Title: vma4 (V-type proton ATPase subunit E) in Schizosaccharomyces pombe [O13687]

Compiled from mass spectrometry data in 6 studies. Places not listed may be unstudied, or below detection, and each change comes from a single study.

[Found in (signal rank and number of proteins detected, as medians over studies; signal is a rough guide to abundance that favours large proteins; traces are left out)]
• cultured cells: #390 of 1800 (4 studies, 270 to 580)

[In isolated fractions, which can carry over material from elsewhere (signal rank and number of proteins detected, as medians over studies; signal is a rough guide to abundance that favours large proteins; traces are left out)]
• cultured cells, culture medium: #610 of 2800 (1 study)

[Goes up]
• Schizosaccharomyces pombe whole-cell lysates; phosphate-free medium for 4 h vs before starvation: 1.3x
• Schizosaccharomyces pombe whole-cell lysates; phosphate-free medium for 8 h vs before starvation: 1.6x
• Schizosaccharomyces pombe whole-cell lysates; phosphate-free medium for 12 h vs before starvation: 1.7x
• Schizosaccharomyces pombe whole-cell lysates; phosphate-free medium for 24 h vs before starvation: 1.8x